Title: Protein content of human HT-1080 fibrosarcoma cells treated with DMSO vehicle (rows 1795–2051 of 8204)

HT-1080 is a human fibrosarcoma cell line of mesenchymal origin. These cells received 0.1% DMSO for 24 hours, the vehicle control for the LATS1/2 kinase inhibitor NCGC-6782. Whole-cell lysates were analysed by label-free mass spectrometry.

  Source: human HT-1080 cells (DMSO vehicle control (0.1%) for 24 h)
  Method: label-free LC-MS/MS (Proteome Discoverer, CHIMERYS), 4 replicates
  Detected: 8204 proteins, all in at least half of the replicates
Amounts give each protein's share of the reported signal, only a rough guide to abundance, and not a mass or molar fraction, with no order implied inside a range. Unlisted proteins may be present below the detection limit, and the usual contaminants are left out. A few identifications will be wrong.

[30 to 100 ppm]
  AARS2 Alanine--tRNA ligase, mitochondrial
  AATF Protein AATF
  ABCF3 ATP-binding cassette sub-family F member 3
  ABHD14B Putative protein-lysine deacylase ABHD14B
  ACAP2 Arf-GAP with coiled-coil, ANK repeat and PH domain-containing protein 2
  ACTA1 Actin, alpha skeletal muscle
  ACTR1A Alpha-centractin
  ADK Adenosine kinase
  AFF4 AF4/FMR2 family member 4
  AK1 Adenylate kinase isoenzyme 1
  AK4 Adenylate kinase 4, mitochondrial
  ALDH16A1 Aldehyde dehydrogenase family 16 member A1
  ANAPC1 Anaphase-promoting complex subunit 1
  ANKLE2 Ankyrin repeat and LEM domain-containing protein 2
  ANKRD17 Ankyrin repeat domain-containing protein 17
  AP2S1 AP-2 complex subunit sigma
  APOBEC3B DNA dC->dU-editing enzyme APOBEC-3B
  ARFIP1 Arfaptin-1
  ATP5MK ATP synthase F(0) complex subunit k, mitochondrial
  ATP6V0D1 V-type proton ATPase subunit d 1
  ATRX Transcriptional regulator ATRX
  BCAR3 Breast cancer anti-estrogen resistance protein 3
  BCAS2 Pre-mRNA-splicing factor SPF27
  BLVRA Biliverdin reductase A
  CAB39 Calcium-binding protein 39
  CARM1 Histone-arginine methyltransferase CARM1
  CBFB Core-binding factor subunit beta
  CCDC124 Coiled-coil domain-containing protein 124
  CCDC6 Coiled-coil domain-containing protein 6
  CCDC86 Coiled-coil domain-containing protein 86
  CCT6B T-complex protein 1 subunit zeta-2
  CD2AP CD2-associated protein
  CD47 Leukocyte surface antigen CD47
  CDC42BPB Serine/threonine-protein kinase MRCK beta
  CDK6 Cyclin-dependent kinase 6
  CLIP1 CAP-Gly domain-containing linker protein 1
  CLPTM1L Lipid scramblase CLPTM1L
  CMAS N-acylneuraminate cytidylyltransferase
  CMBL Carboxymethylenebutenolidase homolog
  COPS5 COP9 signalosome complex subunit 5
  COX20 Cytochrome c oxidase assembly protein COX20, mitochondrial
  COX5A Cytochrome c oxidase subunit 5A, mitochondrial
  CRK Adapter molecule crk
  CRTAP Cartilage-associated protein
  CRYZ Quinone oxidoreductase
  CSNK1A1 Casein kinase I isoform alpha
  CUL4A Cullin-4A
  CWC22 Pre-mRNA-splicing factor CWC22 homolog
  CYFIP2 Cytoplasmic FMR1-interacting protein 2
  DCAF13 DDB1- and CUL4-associated factor 13
  DDX52 Probable ATP-dependent RNA helicase DDX52
  DDX56 Probable ATP-dependent RNA helicase DDX56
  DHX29 ATP-dependent RNA helicase DHX29
  DHX37 Probable ATP-dependent RNA helicase DHX37
  DIABLO Diablo IAP-binding mitochondrial protein
  DIMT1 Dimethyladenosine transferase
  DLG1 Disks large homolog 1
  DNAJC10 DnaJ homolog subfamily C member 10
  DNAJC2 DnaJ homolog subfamily C member 2
  ECH1 Delta(3,5)-Delta(2,4)-dienoyl-CoA isomerase, mitochondrial
  ELOA Elongin-A
  EMC7 Endoplasmic reticulum membrane protein complex subunit 7
  EML4 Echinoderm microtubule-associated protein-like 4
  ENG Endoglin
  ENOPH1 Enolase-phosphatase E1
  EPHB2 Ephrin type-B receptor 2
  ERAL1 GTPase Era, mitochondrial
  FAM98B Protein FAM98B
  FANCI Fanconi anemia group I protein
  FAT1 Protocadherin Fat 1
  FKBP8 Peptidyl-prolyl cis-trans isomerase FKBP8
  FLOT2 Flotillin-2
  FXR2 RNA-binding protein FXR2
  GATAD2B Transcriptional repressor p66-beta
  GCLM Glutamate--cysteine ligase regulatory subunit
  GLYR1 Cytokine-like nuclear factor N-PAC
  GMFB Glia maturation factor beta
  GNA13 Guanine nucleotide-binding protein subunit alpha-13
  GPATCH4 G patch domain-containing protein 4
  GPHN Gephyrin
  GPX8 Probable glutathione peroxidase 8
  GRB2 Growth factor receptor-bound protein 2
  GRHPR Glyoxylate reductase/hydroxypyruvate reductase
  GRWD1 Glutamate-rich WD repeat-containing protein 1
  GSS Glutathione synthetase
  GTF3C3 General transcription factor 3C polypeptide 3
  H1-4 Histone H1.4
  HDAC2 Histone deacetylase 2
  HDHD5 Haloacid dehalogenase-like hydrolase domain-containing 5
  HERC2 E3 ubiquitin-protein ligase HERC2
  HERC4 Probable E3 ubiquitin-protein ligase HERC4
  HEXIM1 Protein HEXIM1
  HGS Hepatocyte growth factor-regulated tyrosine kinase substrate
  HMGA2 High mobility group protein HMGI-C
  HNRNPLL Heterogeneous nuclear ribonucleoprotein L-like
  HSPA14 Heat shock 70 kDa protein 14
  HSPBP1 Hsp70-binding protein 1
  ILVBL 2-hydroxyacyl-CoA lyase 2
  INTS3 Integrator complex subunit 3
  IVD Isovaleryl-CoA dehydrogenase, mitochondrial
  KIAA1671 Uncharacterized protein KIAA1671
  KIF13A Kinesin-like protein KIF13A
  KIF2C Kinesin-like protein KIF2C
  KMT2A Histone-lysine N-methyltransferase 2A
  KRI1 Protein KRI1 homolog
  LAMTOR1 Ragulator complex protein LAMTOR1
  LEMD3 Inner nuclear membrane protein Man1
  LRPAP1 Alpha-2-macroglobulin receptor-associated protein
  LRRC40 Leucine-rich repeat-containing protein 40
  LRRC8A Volume-regulated anion channel subunit LRRC8A
  LSM2 U6 snRNA-associated Sm-like protein LSm2
  LYPLA2 Acyl-protein thioesterase 2
  MAGT1 Dolichyl-diphosphooligosaccharide--protein glycosyltransferase subunit MAGT1
  MAP7D1 MAP7 domain-containing protein 1
  MED14 Mediator of RNA polymerase II transcription subunit 14
  MEPCE 7SK snRNA methylphosphate capping enzyme
  MET Hepatocyte growth factor receptor
  METAP2 Methionine aminopeptidase 2
  METTL3 N(6)-adenosine-methyltransferase catalytic subunit METTL3
  MPST 3-mercaptopyruvate sulfurtransferase
  MRPL11 Large ribosomal subunit protein uL11m
  MRPL22 Large ribosomal subunit protein uL22m
  MRPL44 Large ribosomal subunit protein mL44
  MRPS18B Small ribosomal subunit protein mS40
  MRPS2 Small ribosomal subunit protein uS2m
  MRPS28 Small ribosomal subunit protein bS1m
  MRPS31 Small ribosomal subunit protein mS31
  MRPS5 Small ribosomal subunit protein uS5m
  MTOR Serine/threonine-protein kinase mTOR
  MTPN Myotrophin
  MYEF2 Myelin expression factor 2
  MYO1E Unconventional myosin-Ie
  MYO5A Unconventional myosin-Va
  NAE1 NEDD8-activating enzyme E1 regulatory subunit
  NCAPH Condensin complex subunit 2
  NCBP3 Nuclear cap-binding protein subunit 3
  NCDN Neurochondrin
  NCOA5 Nuclear receptor coactivator 5
  NCOR2 Nuclear receptor corepressor 2
  NDC1 Nucleoporin NDC1
  NDUFA8 NADH dehydrogenase [ubiquinone] 1 alpha subcomplex subunit 8
  NDUFAB1 Acyl carrier protein, mitochondrial
  NDUFB11 NADH dehydrogenase [ubiquinone] 1 beta subcomplex subunit 11, mitochondrial
  NEU1 Sialidase-1
  NF1 Neurofibromin
  NLE1 Notchless protein homolog 1
  NLN Neurolysin, mitochondrial
  NMT1 Glycylpeptide N-tetradecanoyltransferase 1
  NOL10 Nucleolar protein 10
  NOM1 Nucleolar MIF4G domain-containing protein 1
  NSDHL Sterol-4-alpha-carboxylate 3-dehydrogenase, decarboxylating
  NUP62 Nuclear pore glycoprotein p62
  OCIAD1 OCIA domain-containing protein 1
  OSBP Oxysterol-binding protein 1
  OSBPL3 Oxysterol-binding protein-related protein 3
  OSBPL8 Oxysterol-binding protein-related protein 8
  OSTC Oligosaccharyltransferase complex subunit OSTC
  P3H3 Prolyl 3-hydroxylase 3
  PAPOLA Poly(A) polymerase alpha
  PAPSS2 Bifunctional 3'-phosphoadenosine 5'-phosphosulfate synthase 2
  PARD3 Partitioning defective 3 homolog
  PARP4 Protein mono-ADP-ribosyltransferase PARP4
  PBDC1 Protein PBDC1
  PBXIP1 Pre-B-cell leukemia transcription factor-interacting protein 1
  PCYOX1 Prenylcysteine oxidase 1
  PDLIM1 PDZ and LIM domain protein 1
  PEPD Xaa-Pro dipeptidase
  PFDN2 Prefoldin subunit 2
  PFKL ATP-dependent 6-phosphofructokinase, liver type
  PGM3 Phosphoacetylglucosamine mutase
  PGRMC1 Membrane-associated progesterone receptor component 1
  PGRMC2 Membrane-associated progesterone receptor component 2
  PHF3 PHD finger protein 3
  PHF6 PHD finger protein 6
  PIK3R4 Phosphoinositide 3-kinase regulatory subunit 4
  PLAT Tissue-type plasminogen activator
  PLPBP Pyridoxal phosphate homeostasis protein
  POGZ Pogo transposable element with ZNF domain
  POLD1 DNA polymerase delta catalytic subunit
  POLR1E DNA-directed RNA polymerase I subunit RPA49
  POLR3A DNA-directed RNA polymerase III subunit RPC1
  POLRMT DNA-directed RNA polymerase, mitochondrial
  PON2 Serum paraoxonase/arylesterase 2
  PPA2 Inorganic pyrophosphatase 2, mitochondrial
  PPIL1 Peptidyl-prolyl cis-trans isomerase-like 1
  PPP1CC Serine/threonine-protein phosphatase PP1-gamma catalytic subunit
  PPT1 Palmitoyl-protein thioesterase 1
  PRMT3 Protein arginine N-methyltransferase 3
  PRPS2 Ribose-phosphate pyrophosphokinase 2
  PSMB2 Proteasome subunit beta type-2
  PSMF1 Proteasome inhibitor PI31 subunit
  PTPRJ Receptor-type tyrosine-protein phosphatase eta
  RAB34 Ras-related protein Rab-34
  RAB6A Ras-related protein Rab-6A
  RB1CC1 RB1-inducible coiled-coil protein 1
  RBM34 RNA-binding protein 34
  RBM4 RNA-binding protein 4
  RBM6 RNA-binding protein 6
  RO60 RNA-binding protein RO60
  RPAP3 RNA polymerase II-associated protein 3
  RPP30 Ribonuclease P protein subunit p30
  RPRD1A Regulation of nuclear pre-mRNA domain-containing protein 1A
  RPRD1B Regulation of nuclear pre-mRNA domain-containing protein 1B
  RPRD2 Regulation of nuclear pre-mRNA domain-containing protein 2
  RRAS Ras-related protein R-Ras
  RRM2 Ribonucleoside-diphosphate reductase subunit M2
  RRP1 Ribosomal RNA processing protein 1 homolog A
  S100A13 Protein S100-A13
  SAR1A Small COPII coat GTPase SAR1A
  SCCPDH Saccharopine dehydrogenase-like oxidoreductase
  SDC1 Syndecan-1
  SEC62 Translocation protein SEC62
  SEH1L Nucleoporin SEH1
  SENP3 Sentrin-specific protease 3
  SERPINB8 Serpin B8
  SKIC3 Superkiller complex protein 3
  SLC35B2 Adenosine 3'-phospho 5'-phosphosulfate transporter 1
  SLC39A14 Metal cation symporter ZIP14
  SMARCD1 SWI/SNF-related matrix-associated actin-dependent regulator of chromatin subfamily D member 1
  SNRPGP15 Putative small nuclear ribonucleoprotein G-like protein 15
  SNTB2 Beta-2-syntrophin
  SPRYD4 SPRY domain-containing protein 4
  SQOR Sulfide:quinone oxidoreductase, mitochondrial
  SRI Sorcin
  STAG2 Cohesin subunit SA-2
  STRBP Spermatid perinuclear RNA-binding protein
  SUPV3L1 ATP-dependent RNA helicase SUPV3L1, mitochondrial
  SYPL1 Synaptophysin-like protein 1
  TARS2 Threonine--tRNA ligase, mitochondrial
  TASOR Protein TASOR
  TBL2 Transducin beta-like protein 2
  TFIP11 Tuftelin-interacting protein 11
  THOC3 THO complex subunit 3
  TIPRL TIP41-like protein
  TMED2 Transmembrane emp24 domain-containing protein 2
  TMEM165 Putative divalent cation/proton antiporter TMEM165
  TMEM167A Protein kish-A
  TMOD3 Tropomodulin-3
  TPX2 Targeting protein for Xklp2
  TRIM27 Zinc finger protein RFP
  TRMT2A tRNA (uracil-5-)-methyltransferase homolog A
  TSG101 Tumor susceptibility gene 101 protein
  TTC19 Tetratricopeptide repeat protein 19, mitochondrial
  TUBB3 Tubulin beta-3 chain
  UBASH3B Ubiquitin-associated and SH3 domain-containing protein B
  UBLCP1 Ubiquitin-like domain-containing CTD phosphatase 1
  UGDH UDP-glucose 6-dehydrogenase
  URB2 Unhealthy ribosome biogenesis protein 2 homolog
  USP11 Ubiquitin carboxyl-terminal hydrolase 11
  VRK1 Serine/threonine-protein kinase VRK1
  WASHC5 WASH complex subunit 5
  WDR33 pre-mRNA 3' end processing protein WDR33
  XRCC4 DNA repair protein XRCC4
  ZMYND8 MYND-type zinc finger-containing chromatin reader ZMYND8
  ZNF598 E3 ubiquitin-protein ligase ZNF598
  ZNF622 Cytoplasmic 60S subunit biogenesis factor ZNF622
  ZPR1 Zinc finger protein ZPR1